# Staphylococcus aureus argR (Arginine repressor)

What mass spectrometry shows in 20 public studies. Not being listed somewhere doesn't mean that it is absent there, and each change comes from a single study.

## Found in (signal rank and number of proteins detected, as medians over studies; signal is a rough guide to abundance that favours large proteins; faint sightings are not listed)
cultured cells [rank 560 of 1400 (19 studies, middle half 430 to 680)]

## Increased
nanopillar surface NW-850-5 vs smooth titanium control surface [Staphylococcus aureus Newman cells recovered from titanium discs after 24 h]: 1.9× (n=3)
A549 cell infection environment vs TSB medium [ciprofloxacin-resistant Staphylococcus aureus (strain NCTC 8325 background)]: 1.6× (n=3)
16 h vs 3 h of growth [secreted proteins from Staphylococcus aureus USA300 LAC cultures grown in TSB]: 3.3× (n=4)

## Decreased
crizotinib (0.5x MIC, 1 h) vs untreated [S. aureus Newman cultured in TSB]: 1.8× (n=3)
crizotinib (0.5x MIC, 2 h) vs untreated [S. aureus Newman cultured in TSB]: 1.9× (n=3)
6 h vs 3 h of growth [secreted proteins from Staphylococcus aureus USA300 LAC cultures grown in TSB]: 2.1× (n=4)
growth in milk vs growth on BHI [Staphylococcus aureus JE2 (MRSA) cultures grown on agar]: 1.8× (n=5)
growth in milk vs growth on bovine serum [Staphylococcus aureus JE2 (MRSA) cultures grown on agar]: 1.8× (n=5)